Large ribosomal subunit protein uL4c (RPL4) in Arabidopsis thaliana

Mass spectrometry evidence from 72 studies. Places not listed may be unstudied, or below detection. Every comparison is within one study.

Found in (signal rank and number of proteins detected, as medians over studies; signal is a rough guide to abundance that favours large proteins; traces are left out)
- rosette — rank 250 of 3100 (4 studies, 73 to 380)
- leaf — rank 230 of 2100 (17 studies, middle half 190 to 390)
- seedling — rank 360 of 3800 (21 studies, middle half 250 to 520)
- whole plant — rank 500 of 4600 (5 studies, 230 to 830)
- seedling (Arabidopsis thaliana with Actinacidiphila cocklensis) — rank 360 of 2400 (1 study)
- seedling (Arabidopsis thaliana with Actinacidiphila bryophytorum) — rank 370 of 2400 (1 study)
- shoot — rank 900 of 4400 (5 studies, 210 to 2600)
- seed — rank 1700 of 7800 (1 study)
- leaf epidermis (Arabidopsis thaliana with Fusarium graminearum) — rank 1200 of 3600 (1 study)
- mature pollen — rank 1400 of 3700 (1 study)
- leaf epidermis — rank 1400 of 3700 (1 study)

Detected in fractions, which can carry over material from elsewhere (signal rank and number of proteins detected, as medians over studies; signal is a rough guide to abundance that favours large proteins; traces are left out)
- seed, monosomes — rank 190 of 6300 (1 study)
- leaf, soluble fraction — rank 160 of 2000 (2 studies, 140 to 180)
- leaf nuclei, nuclear extract — rank 160 of 1600 (1 study)
- leaf, cell wall — rank 230 of 2300 (1 study)
- leaf, chloroplasts — rank 190 of 1400 (1 study)
- thylakoid, stroma lamellae — rank 100 of 410 (1 study)
- chloroplasts — rank 330 of 3700 (1 study)
- seed, polysomes — rank 410 of 5300 (1 study)
- leaf, thylakoid membranes — rank 190 of 1100 (3 studies, 130 to 210)
- leaf, membranes — rank 270 of 2000 (2 studies, 200 to 350)
- shoot, thylakoids — rank 420 of 2600 (1 study)
- leaf, ammonium sulfate fraction — rank 370 of 1300 (1 study)
- cotyledon, soluble fraction — rank 480 of 1800 (1 study)
- inflorescence, nuclei-enriched extract — rank 750 of 3200 (1 study)

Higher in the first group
- dry seeds of Arabidopsis thaliana; YFP-AFP2 overexpression vs dwa1 dwa2 double mutant, both in dwa1 dwa2 background: 3× (n=3)
- rosette leaves of Arabidopsis thaliana Col-0 plants; combined high light and chilling stress (72 h) vs control conditions, in Col-0: 2.3× (n=3)
- seedlings of Arabidopsis thaliana Col-0; clpc1 mutant vs wild type: 1.9× (n=3)
- whole seedlings of Arabidopsis thaliana Col-0 grown 3 days in the dark; 12 h white light vs 0 h (etiolated): 2.5× (n=3)
- whole seedlings of Arabidopsis thaliana Col-0 grown 3 days in the dark; 24 h white light vs 0 h (etiolated): 4.4× (n=3)
- whole seedlings of Arabidopsis thaliana Col-0 grown 3 days in the dark; 48 h white light vs 0 h (etiolated): 6.9× (n=3)
- whole seedlings of Arabidopsis thaliana Col-0 grown 3 days in the dark; 72 h white light vs 0 h (etiolated): 6.9× (n=3)
- whole seedlings of Arabidopsis thaliana Col-0 grown 3 days in the dark; 96 h white light vs 0 h (etiolated): 8.1× (n=3)
- shoots of Arabidopsis thaliana seedlings; 48 h phosphate resupply vs continued phosphate starvation: 3.3× (n=4)
- Arabidopsis thaliana cell suspension cultures; light-grown vs dark-grown: 1.9× (n=4)

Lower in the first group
- rosette leaves of hydroponically grown Arabidopsis thaliana Col-0 plants; simultaneous copper and iron deficiency vs control: 1.7× (n=4)
- seeds of Arabidopsis thaliana accession Cvi-0 vs seeds of Arabidopsis thaliana accession Col-0; Cvi-0 vs Col-0, imbibed seeds, monosomal fraction: 4× (n=3)
- 3-day-old Arabidopsis thaliana seedlings; heterozygous uS10c deletion vs wild type: 1.5× (n=3)
- 3-day-old Arabidopsis thaliana seedlings; bpg2 mutant with heterozygous uS10c deletion vs wild type: 2.3× (n=3)
- seedlings of Arabidopsis thaliana Col-0; 150 mM NaCl for 2 days vs untreated, in Col-0: 3.5× (n=3)
- seedlings of Arabidopsis thaliana bes1-D mutant; 150 mM NaCl for 2 days vs untreated, in bes1-D: 2.3× (n=3)
- rof1 rof2 double mutant Arabidopsis thaliana seedlings vs wild-type Arabidopsis thaliana seedlings; rof1 rof2 double mutant vs wild type, both at 22 °C: 1.9× (n=3)
- 6-day-old Arabidopsis thaliana Col-0 seedlings; lincomycin vs untreated, in Col-0: 29× (n=3)
- 6-day-old Arabidopsis thaliana gun1-102 mutant seedlings; lincomycin vs untreated, in gun1-102 mutant: 15× (n=3)
- whole Arabidopsis thaliana plants; var1-1 mutant vs wild type, under cold stress at 12 °C: 1.7× (n=3)
- Arabidopsis thaliana Col-0 plants; nitrogen starvation vs control with nitrogen: 2.6× (n=4)
- Arabidopsis thaliana plants; nitrogen starvation vs control with nitrogen, in atg5 knockout: 4.8× (n=4)
- Arabidopsis thaliana plants; nitrogen starvation vs control with nitrogen, in atg7 knockout: 4.8× (n=4)
- Arabidopsis thaliana plants; nitrogen starvation vs control with nitrogen, in atg8 nine-gene mutant: 4.1× (n=4)

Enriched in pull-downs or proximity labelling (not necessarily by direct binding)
- oligo(dT) RNA interactome capture pull-downs from leaves of mature Arabidopsis thaliana Col-0 plants; UV crosslinked vs non-crosslinked oligo(dT) capture: 3.1× (n=4)
- anti-GFP pull-downs from leaves of adult Arabidopsis thaliana plants inoculated with Pseudomonas syringae pv. tomato DC3000 hrcC-; YFP-RH3 pull-down vs untransformed control, Pst DC3000 hrcC- inoculated: 3.6× (n=3)
- anti-GFP pull-downs from leaves of adult Arabidopsis thaliana plants inoculated with Pseudomonas syringae pv. tomato DC3000 (HopZ1a); YFP-RH3 pull-down vs untransformed control, Pst DC3000 (HopZ1a) inoculated: 3.1× (n=3)

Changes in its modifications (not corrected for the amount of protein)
- S279 phosphorylation (O50061): rosettes of Arabidopsis thaliana plants; ZT12 vs ZT0 in wild type: 5.8× lower (n=4)
- T276 phosphorylation (O50061): leaves of Arabidopsis thaliana plants grown on agar medium under short days, harvested at the end of the night; pck2 knockdown vs wild type: quantified only in wild type (n=3)